**Atp5mj, ATP synthase F(0) complex subunit j, mitochondrial, Mus musculus**

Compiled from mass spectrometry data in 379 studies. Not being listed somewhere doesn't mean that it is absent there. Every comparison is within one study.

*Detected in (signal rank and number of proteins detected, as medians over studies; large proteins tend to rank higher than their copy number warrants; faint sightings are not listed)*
circle of Willis: #170 of 4000 (1 study)
quadriceps muscle: #200 of 4000 (3 studies, 98 to 1400)
primary neurons: #370 of 9200 (1 study)
right ventricle: #260 of 4800 (4 studies, 100 to 380)
hypothalamus: #340 of 6300 (6 studies, 110 to 860)
heart infarct border zone: #260 of 2900 (1 study)
hematopoietic progenitor cells: #410 of 6600 (1 study)
tibialis anterior muscle: #240 of 2000 (3 studies, 170 to 450)
hippocampal CA pyramidal cell layer: #340 of 3800 (1 study)
prostate: #320 of 3100 (2 studies, 290 to 350)
left ventricle: #400 of 4700 (6 studies, 64 to 1400)
soleus muscle: #350 of 3500 (6 studies, 130 to 940)
gastric epithelial cells: #410 of 4400 (1 study)
kidney tubules: #500 of 6100 (2 studies, 480 to 510)
hepatoma cells: #600 of 8600 (1 study)
gastrocnemius muscle: #380 of 3400 (5 studies, 200 to 900)
spinal cord: #460 of 4600 (2 studies, 57 to 860)
retina: #470 of 4400 (7 studies, 130 to 2300)
stomach: #630 of 8000 (2 studies, 500 to 760)
embryonic cerebral cortex: #560 of 6200 (2 studies, 500 to 630)
heart: #460 of 4000 (24 studies, middle half 210 to 860)
colon epithelial cells: #510 of 4700 (3 studies, 470 to 3200)
somatosensory cortex: #120 of 250 (1 study)
skeletal muscle: #470 of 3700 (11 studies, middle half 250 to 840)
BV-2 cells: #680 of 7100 (2 studies, 590 to 780)
left atrium: #600 of 5300 (2 studies, 74 to 1100)
kidney: #740 of 6600 (10 studies, middle half 350 to 960)
intestine: #840 of 7800 (2 studies, 720 to 960)
cerebral cortex: #790 of 6600 (7 studies, 190 to 4500)
pluripotent stem cells: #820 of 7000 (1 study)
sperm: #650 of 4200 (3 studies, 210 to 2200)
skeletal muscle fibers: #410 of 1700 (2 studies, 370 to 460)
microglia: #850 of 7000 (5 studies, 630 to 3200)
brain endothelial cells: #740 of 4900 (2 studies, 250 to 1200)
hippocampal neurons: #960 of 8000 (1 study)
liver-recruited macrophages: #760 of 4600 (1 study)
Hoxb8 progenitor cells: #820 of 4800 (1 study)
right atrium: #900 of 5500 (1 study)
neuroblastoma tumor: #1100 of 8200 (2 studies, 850 to 1400)
striatum: #940 of 5700 (5 studies, 620 to 1400)
brain: #950 of 5800 (21 studies, middle half 730 to 2000)
colon: #1100 of 7500 (5 studies, 580 to 1200)
dentate gyrus granule cell layer: #770 of 3700 (1 study)
bone marrow-derived dendritic cells (Mus musculus with Murine coronavirus): #640 of 2600 (1 study)
bone marrow-derived dendritic cells: #680 of 2600 (1 study)
rectus femoris muscle: #700 of 2700 (1 study)
γδT17 cells: #1100 of 6100 (1 study)
cortex: #900 of 4200 (1 study)
C2C12 myotubes: #1000 of 5400 (2 studies)
CD4+ T cells: #1100 of 6100 (5 studies, 560 to 1900)
brown adipose tissue: #1100 of 5300 (5 studies, 690 to 1500)
glomerulus: #1100 of 6100 (3 studies, 1000 to 3900)
liver: #1100 of 5300 (52 studies, middle half 800 to 1900)
cardiomyocytes: #1100 of 5800 (2 studies, 250 to 2000)
primary hepatocytes: #1100 of 4900 (2 studies, 850 to 1300)
small intestine epithelium: #990 of 4200 (2 studies, 980 to 1000)
mixed forebrain culture: #880 of 3300 (1 study)
hippocampus: #1000 of 4200 (20 studies, middle half 650 to 1300)
heart left ventricle: #1100 of 4600 (4 studies, 240 to 2900)
cultured microglia: #1300 of 7000 (1 study)
small intestine: #1300 of 6900 (1 study)
jejunum: #1200 of 5400 (3 studies, 990 to 2200)
small cell lung cancer cells: #1200 of 5700 (1 study)
AML12 cells: #1200 of 5600 (2 studies, 1200 to 1300)
cerebellum: #1300 of 5500 (3 studies, 250 to 1900)
spleen: #1600 of 8200 (6 studies, 600 to 3600)
cortical cultures (Mus musculus with Human alphaherpesvirus 1): #1100 of 4100 (1 study)
sciatic nerve: #1400 of 6400 (3 studies, 760 to 2300)
cortical cultures: #1200 of 4200 (1 study)
lung: #1600 of 7900 (7 studies, 960 to 3900)
Hepa 1-6 cells: #1600 of 7800 (1 study)
spinal cord macrophages: #1700 of 8400 (1 study)
round spermatids: #1300 of 5200 (1 study)
Paneth cells: #1300 of 4600 (1 study)
ventral tegmental area: #1100 of 3200 (1 study)
aorta: #1300 of 4000 (2 studies, 740 to 1800)
embryonic fibroblasts: #1600 of 6800 (10 studies, middle half 1000 to 1800)
intestinal crypts: #1300 of 4100 (1 study)
epididymal white adipose tissue: #1400 of 4800 (3 studies, 1300 to 3200)
corpus callosum: #1500 of 5100 (2 studies, 730 to 2200)
NIH-3T3 cells: #1600 of 5700 (3 studies, 1300 to 2000)
muscle stem cells: #1600 of 5900 (2 studies, 1200 to 2000)
spinal cord neural stem cells: #1500 of 5400 (1 study)
medial prefrontal cortex: #1000 of 2400 (1 study)
prefrontal cortex: #1600 of 5700 (2 studies, 1200 to 2100)
Purkinje cells: #1100 of 2600 (1 study)
cultured hippocampal neurons: #1400 of 4400 (1 study)
pancreatic islets: #2000 of 8500 (2 studies, 1200 to 2900)
lung neutrophils: #1400 of 3800 (1 study)
CD8+ T cells: #1900 of 6900 (6 studies, 860 to 5400)
MEF cells: #1700 of 5100 (1 study)
submandibular gland: #1500 of 3900 (1 study)
Paneth cells (Mus musculus with Salmonella enterica): #1600 of 4600 (1 study)
hepatocytes: #1800 of 5300 (4 studies, 410 to 2400)
embryonic stem cells: #1800 of 5000 (13 studies, middle half 1100 to 2600)
spermatocytes: #2100 of 7000 (1 study)
anterior presomitic mesoderm: #2200 of 7500 (1 study)
GT1-7 cells: #1500 of 3700 (1 study)
somites: #2200 of 7500 (1 study)
neural stem cells: #2100 of 6500 (2 studies, 1800 to 2400)
Y1 cells: #1600 of 3400 (1 study)
sublingual gland: #1700 of 3900 (1 study)
spinal cord stem cell cultures: #1900 of 4900 (1 study)
late 1-cell embryo: #2000 of 5200 (2 studies, 1700 to 2400)
testis: #2400 of 7200 (4 studies, 700 to 5400)
MII oocytes: #2100 of 5200 (2 studies, 1300 to 2800)
thalamus: #2700 of 8800 (1 study)
fibroblasts: #2600 of 7900 (1 study)
subcutaneous white adipose tissue: #2400 of 6900 (2 studies, 1400 to 3500)
posterior presomitic mesoderm: #2500 of 7400 (1 study)
naive CD4+ T cells: #1700 of 3100 (1 study)
KP-1 cells: #1800 of 3600 (1 study)
lung adenocarcinoma cells: #2300 of 5500 (1 study)
primary myoblasts: #2200 of 5000 (2 studies, 1200 to 3300)
osteoclasts: #1800 of 3400 (1 study)
MutuDC cells: #2300 of 5200 (1 study)
bone marrow-derived macrophages: #2600 of 6300 (5 studies, 870 to 3900)
distal colon: #2500 of 6000 (1 study)
cortical neurons: #2900 of 7700 (2 studies, 250 to 5500)
proximal colon: #2600 of 5900 (1 study)
late 2-cell embryo: #2400 of 5200 (2 studies, 2300 to 2500)
oocytes: #2400 of 4700 (2 studies, 1500 to 3200)
blood progenitor cells: #3200 of 8300 (1 study)
immortalized bone marrow-derived macrophages: #2300 of 4300 (2 studies, 1400 to 3200)
blastocyst: #2600 of 5200 (2 studies, 2400 to 2800)
ileum: #2800 of 6100 (1 study)
lens: #2100 of 3200 (1 study)
Th17 cells: #2900 of 6000 (1 study)
KPK cells: #2300 of 3700 (1 study)
activated B cells: #3400 of 7800 (2 studies, 2600 to 4200)
retinal progenitor cells: #2700 of 4700 (1 study)
cytotoxic T cells: #3500 of 6800 (3 studies, 2300 to 3700)
skin fibroblasts: #3200 of 5400 (1 study)
hippocampal graft (Homo sapiens with Mus musculus): #3900 of 7600 (1 study)
spermatogonia: #3900 of 7300 (1 study)
diaphragm: #3800 of 6100 (1 study)
mIMCD3 cells: #3700 of 5400 (1 study)
bone marrow inflammatory monocytes: #4100 of 6700 (1 study)
ML-1 cells: #4400 of 7000 (1 study)
Th2 cells: #4500 of 7200 (1 study)
N9 microglia: #4200 of 6300 (1 study)

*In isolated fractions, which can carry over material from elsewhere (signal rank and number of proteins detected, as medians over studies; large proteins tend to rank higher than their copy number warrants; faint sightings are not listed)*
heart, membranes: #25 of 2700 (1 study)
cerebral cortex, synaptosomes: #400 of 8100 (1 study)
striatum, synaptosomes: #440 of 7800 (1 study)
heart, mitochondria: #160 of 1100 (12 studies, middle half 140 to 180)
striatum, synaptic mitochondria: #180 of 1000 (1 study)
brown adipocytes, mitochondria: #350 of 3200 (1 study)
skeletal muscle, mitochondria: #180 of 800 (2 studies, 150 to 200)
brain, mitochondria: #380 of 3100 (1 study)
prefrontal cortex, synaptic membranes: #380 of 3100 (1 study)
striatum, synaptic membranes: #390 of 3000 (1 study)
heart, decellularized extracellular matrix: #370 of 2600 (1 study)
liver, membranes: #450 of 3500 (1 study)
kidney, mitochondria: #310 of 1600 (1 study)
inferior colliculus, synaptosome-enriched P2 fraction: #550 of 4700 (1 study)
liver, mitochondria: #370 of 2000 (2 studies, 360 to 380)
cerebellum, synaptic membranes: #500 of 3000 (1 study)
bone marrow, membranes: #940 of 8500 (1 study)
hippocampus, synaptic membranes: #600 of 2900 (1 study)
lung, soluble fraction: #560 of 1900 (1 study)
embryonic stem cells, mitotic chromosomes: #790 of 3100 (1 study)
kidney, nuclear extract: #1200 of 7200 (1 study)
liver, nuclear extract: #1300 of 6500 (1 study)
synaptosomes: #880 of 3000 (1 study)
embryonic stem cells, nucleus: #1400 of 6700 (1 study)
gastrocnemius muscle, soluble fraction: #1200 of 4300 (1 study)
cerebral cortex, cytosol: #1900 of 8200 (1 study)

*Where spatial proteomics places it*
mitochondrion: liver

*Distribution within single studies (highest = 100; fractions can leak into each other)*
heart mitochondria 100, liver mitochondria 38, kidney mitochondria 32, brown adipose tissue mitochondria 14
right ventricle 100, left ventricle 91, right atrium 15, left atrium 14
heart 100, kidney 50, skeletal muscle 39, lung 34, down to telencephalon 25
dorsal spinal cord 100, sciatic nerve 39
fractions of neural stem cells: nucleus 100, whole 44, cytosol 32
fractions of 4T1 cells: 2800 g pellet 100, motile vesicles 97, blebbisomes 86, large extracellular vesicles 29, down to small extracellular vesicles 1

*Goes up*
mTOR inhibitor (2 days) vs normal E4.5, in single pre-implantation mouse embryos: 2.6× (n=5)
GATA-2 -77 enhancer mutant vs wild type, in FACS-sorted blood progenitor cells from mice: 1.7× (n=3)
4 weeks vs 1 week of age, in brain of C57BL/6J mice: 2.7× (n=9)
Tmed10 knockout vs non-targeting control sgRNA, in anti-CD3-activated CD8 T cells from spleens of OT-I/Cas9 mice, expanded in culture: 1.9× (n=6)
CYLD-deficient vs wild-type, day 3 of reprogramming, in mouse embryonic fibroblasts and early iPSC colonies during reprogramming with Yamanaka factors: 2.4× (n=3)
24 h of epiblast-like cell induction vs untreated, in mouse embryonic stem cells (E14TG2a) differentiated towards epiblast-like cells: 2.1× (n=4)
30% caloric restriction vs ad libitum feeding, both with vehicle, in kidney of adult male C57Bl6 mice: quantified only in restriction + vehicle (n=5)
4 weeks vs 1 week of age, in kidney of C57BL/6J mice: 2.9× (n=10)
NPLC0393 vs no NPLC0393, both with CCl4, in liver of male C57BL/6 mice: 1.3× (n=3)
24 h 2D culture of primary hepatocytes vs whole liver, in primary hepatocytes isolated from liver of adult male C57BL/6NTac mice and 2D-cultured vs liver of adult male C57BL/6NTac mice: 2.5× (n=8)
early diplotene vs late pachytene spermatocytes, in sorted male germ cells from mouse testis: 17× (n=3)
cold (5 °C) vs thermoneutral (30 °C), 3 weeks, in subcutaneous white adipose tissue of male C57BL/6J mice: 1.6× (n=5)

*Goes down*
anti-CD40 + IL-4 (40 h) vs naive, in B cells purified from lymph nodes of adult C57BL/6 mice: 1.9× (n=3)
anti-IgM + IL-4 (40 h) vs naive, in B cells purified from lymph nodes of adult C57BL/6 mice: 1.8× (n=3)
DSS colitis day 10 vs healthy, in decellularized extracellular matrix of colon from mice: quantified only in healthy (n=5)
wild-type C. rodentium-attached cells (6 dpi) vs uninfected, in EpCAM+ colonic epithelial cells sorted from distal colon of C57BL/6 mice: 1.5× (n=3)
CRM12 C. rodentium-attached cells (6 dpi) vs uninfected, in EpCAM+ colonic epithelial cells sorted from distal colon of C57BL/6 mice: 1.4× (n=3)
Usp30 knockout vs wild type, IL-2 maintained, in in vitro activated cytotoxic T lymphocytes from mouse, maintained in IL-2: 9.3× (n=4)
Usp30 knockout vs wild type, both restimulated with anti-CD3 for 4.5 h, in in vitro activated cytotoxic T lymphocytes from mouse, maintained in IL-2: 5.2× (n=4)
Usp30 knockout vs wild type, both restimulated with anti-CD3 for 4.5 h plus cycloheximide, in in vitro activated cytotoxic T lymphocytes from mouse, maintained in IL-2: 6.5× (n=4)
Ssbp1 knockout vs control, in ultrapure mitochondria isolated from hearts of 17-week-old mice: 3.8× (n=5)
heterozygous Chchd10 mutant knock-in vs wild type, in heart tissue of mice: 3.6× (n=4)
Polrmt knockout vs control, in Percoll-purified mitochondria from hearts of mice: 3.9× (n=9)
Lrpprc knockout vs control, in Percoll-purified mitochondria from hearts of mice: quantified only in Lrpprc control (n=3)
Lrpprc knockout vs control at 7 weeks of age, in Percoll-purified mitochondria from hearts of mice: 3.8× (n=4)
AAV wild-type Rbm20 vs PBS, in wild-type mice, in hearts of mice: 1.3× (n=4)
type 2 diabetes (DMSO vehicle) vs healthy control, in hippocampus of adult mice: 2.7× (n=4)
wild-type Citrobacter rodentium infection vs uninfected, in intestinal epithelial cells isolated from the colon of mice: 1.6× (n=2)
postnatal day 30 vs postnatal day 1, wild type, in whole lenses of postnatal day 30 C57BL/6J mice vs whole lenses of postnatal day 1 C57BL/6J mice: 2.1× (n=3)
Apc/Smad4 intestinal cancer cachexia vs wild-type littermates, males, in liver of C57BL/6N-background mice: 1.4× (n=2)
IMT vs vehicle, both on a chow diet, in liver tissue of adult male C57BL/6N mice on a chow diet: 2.1× (n=3)
hepatocyte Tsc1 knockout with RagA GTP vs wild type, in livers of adult female mice after 24 h fasting: 1.3× (n=4)
advanced NASH (fibrotic) vs normal, in liver of mice: 1.7× (n=8)
liver-specific Lonp1 knockout vs wild type, in liver of mice: 2.1× (n=3)
Nedd4-2 conditional knockout vs control, both on vehicle food, in lungs of adult mice with doxycycline-inducible Nedd4-2 deletion in lung epithelial cells and littermate controls: 3× (n=8)
AdipoR1 knockout vs wild type, in neural retina of mice: 4.6× (n=6)
Pkp2 conditional knockout vs control, in right ventricle of mice: 1.5× (n=5)
CAG-TFAM overexpression vs control, in skeletal muscle of C57BL/6N mice: 6× (n=4)
homozygous R349P desmin knock-in vs wild type, type I fibers, in laser-microdissected type I fibers of soleus and tibialis anterior muscle from mice: 7.1× (n=3)
homozygous R349P desmin knock-in vs wild type, type IIa fibers, in laser-microdissected type IIa fibers of soleus and tibialis anterior muscle from mice: 2.7× (n=3)

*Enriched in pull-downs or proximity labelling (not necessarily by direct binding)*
astrocyte TurboID endfoot pull-down vs tdTomato control pull-down, both PBS-injected, in streptavidin pull-downs of biotinylated proteins from isolated cortical blood vessels of adult mice with astrocyte-specific AAV expression: quantified only in TurboID PBS (n=3)
cilia-targeted BioID2 vs BioID2 alone, in Dlg1 knockout cells, in streptavidin pull-downs from mouse IMCD3 cells expressing BioID2 fusion constructs: 3.1× (n=6, technical repeats)

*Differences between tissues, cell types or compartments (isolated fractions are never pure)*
MoVes vs small EVs, in extracellular vesicles from mouse 4T1 breast cancer cells: 160× higher (n=3)
MoVes vs large EVs, in extracellular vesicles from mouse 4T1 breast cancer cells: 2.8× higher (n=3)
isolated brain endothelial cells vs full brain tissue, in Mus musculus: 2.4× lower (n=4)
dorsal spinal cord vs dorsal root ganglia, in Mus musculus: 2× higher (n=6)
heart vs brown adipose tissue, in Mus musculus mitochondria: 8.1× higher (n=5)
kidney vs brain, in Mus musculus: 1.5× higher (n=2)
kidney vs liver, ZT10, in Mus musculus nuclear extract: 2.8× higher (n=3)
left atrium vs left ventricle, in heart tissue of mice: 4.6× lower (n=3)
Lgr5-high cells vs Lgr5-low cells, in Mus musculus: 2× higher (n=12)
liver vs heart, in Mus musculus mitochondria: 2.7× lower (n=5)
liver vs kidney, in Mus musculus: 1.5× lower (n=4)
liver vs brain, in Mus musculus: 1.4× higher (n=2)
lung vs liver, ZT7, in Mus musculus nuclear extract: 6.9× lower (n=3)
lung vs liver, ZT10, in Mus musculus nuclear extract: 5× lower (n=3)
nucleus vs whole cell input, in mouse neural stem cells: 2.2× higher (n=4)
nucleus vs cytosol, in mouse neural stem cells: 3.1× higher (n=4)
right atrium vs right ventricle, in heart tissue of mice: 6.5× lower (n=3)